**Rattus norvegicus Atl3 – Atlastin-3 [Q0ZHH6]**

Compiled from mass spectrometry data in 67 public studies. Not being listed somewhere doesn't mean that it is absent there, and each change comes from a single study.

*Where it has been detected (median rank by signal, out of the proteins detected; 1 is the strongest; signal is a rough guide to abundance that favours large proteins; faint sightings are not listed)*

atrial cardiomyocytes: #430 of 4400 (1 study)
cardiomyocyte-neuron co-culture: #350 of 2500 (1 study)
prostate: #510 of 3900 (1 study)
cultured neuronal cells: #660 of 6300 (1 study)
biotube graft: #340 of 1600 (1 study)
blood: #380 of 1400 (1 study)
NR8383 cells: #660 of 3700 (2 studies, 450 to 880)
bone marrow mesenchymal stromal cells: #960 of 7300 (1 study)
RCS cells: #660 of 3400 (1 study)
R28 cells: #770 of 4200 (1 study)
liver: #710 of 3300 (13 studies, middle half 560 to 990)
NR8383 macrophages: #480 of 1300 (1 study)
INS-1 832/13 cells: #770 of 3200 (1 study)
astrocytes: #820 of 3700 (1 study)
INS-1E cells: #1100 of 6300 (2 studies, 1000 to 1300)
glomerulus: #1100 of 6200 (1 study)
primary hepatocytes: #680 of 2200 (1 study)
thymus: #920 of 3800 (1 study)
Sertoli cells: #990 of 4400 (1 study)
neurointermediate lobe of pituitary: #1300 of 7400 (2 studies, 1200 to 1500)
cardiac fibroblasts: #850 of 2800 (1 study)
liver microtissues: #530 of 880 (1 study)
lung: #1300 of 5100 (3 studies, 1300 to 2400)
left atrium: #1500 of 5600 (1 study)
right atrium: #1500 of 5700 (1 study)
PC12 cells: #1200 of 3600 (1 study)
cardiomyocytes: #1400 of 4200 (2 studies, 1300 to 1600)
kidney tubules: #1700 of 5900 (1 study)
cochlea: #1000 of 2000 (1 study)
spermatids: #1500 of 4200 (1 study)
spermatocytes: #1500 of 4300 (1 study)
brain: #1700 of 5400 (2 studies, 1200 to 2300)
colon: #1100 of 1800 (1 study)
left ventricle: #2000 of 5400 (1 study)
trigeminal ganglion: #2000 of 4800 (1 study)
right ventricle: #2100 of 5300 (1 study)
hippocampus: #2600 of 8000 (3 studies, 750 to 3600)
kidney: #2300 of 6200 (4 studies, 1400 to 3300)
submandibular gland: #2100 of 4700 (1 study)
oligodendrocyte precursor cells: #1800 of 3400 (1 study)
testis: #1700 of 2900 (3 studies, 710 to 1800)
heart left ventricle: #2100 of 3600 (2 studies, 1700 to 2400)
heart: #2800 of 6400 (3 studies, 2700 to 4200)
INS-1 cells: #2500 of 5000 (1 study)
frontal cortex: #3100 of 6700 (1 study)
spinal cord: #3500 of 6200 (3 studies, 1900 to 4700)
heart primordium: #4700 of 7200 (1 study)

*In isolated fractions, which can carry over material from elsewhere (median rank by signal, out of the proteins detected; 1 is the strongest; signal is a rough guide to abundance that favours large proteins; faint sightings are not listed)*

L6 myoblasts, membranes: #110 of 6200 (1 study)
liver, microsomes: #290 of 5400 (1 study)
INS-1E cells, membranes: #380 of 9300 (1 study)
INS-1E cells, nucleus: #2200 of 9300 (1 study)

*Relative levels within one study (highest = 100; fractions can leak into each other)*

liver 100, testis 69, brain 47, kidney 32
fractions of INS-1E cells: membranes 100, whole 35, nucleus 15, cytoplasm 2

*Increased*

neonatal rat ventricular myocytes in culture | Tbx18 transduction vs GFP transduction | 2.1× (n=5)
rat PC12 cells (total cell lysate) | ATG5 knockout vs wild type | quantified only in ATG5 KO (n=3)

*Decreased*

membrane-enriched fraction of rat L6 myoblast cell line differentiated into myotubes | 3 days of differentiation vs undifferentiated myoblasts | 2.1× (n=3)
membrane-enriched fraction of rat L6 myoblast cell line differentiated into myotubes | 7-day myotubes vs undifferentiated myoblasts | 3.6× (n=3)

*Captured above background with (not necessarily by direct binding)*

anti-AKAP2 immunoprecipitations from primary rat cardiac fibroblasts | AKAP2 immunoprecipitation vs control IgG | quantified only in AKAP2 IP (n=3)

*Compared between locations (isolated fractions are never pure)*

Rattus norvegicus | brain vs liver | 2.2× lower (n=3)
Rattus norvegicus | cardiac fibroblasts vs cardiomyocytes | 1.9× higher (n=3)
femoral bone tissue of rats | defect callus with scaffold vs contralateral bone, diabetic rats, 21 days | 1.7× lower (n=4)
Rattus norvegicus INS-1E cells | cytoplasm vs total lysate | 27× lower (n=3)
Rattus norvegicus INS-1E cells | membrane fraction vs total lysate | 2.4× higher (n=3)
Rattus norvegicus INS-1E cells | nucleus vs total lysate | 2.5× lower (n=3)
Rattus norvegicus | kidney vs lung | 3.4× lower (n=8, technical repeats)
Rattus norvegicus | kidney vs liver | 2.8× lower (n=3)
Rattus norvegicus | lung vs kidney | 1.6× higher (n=4)
heart tissue of rats | right atrium vs right ventricle | 1.8× higher (n=3)
Rattus norvegicus | testis vs liver, both fresh frozen | 1.9× lower (n=4)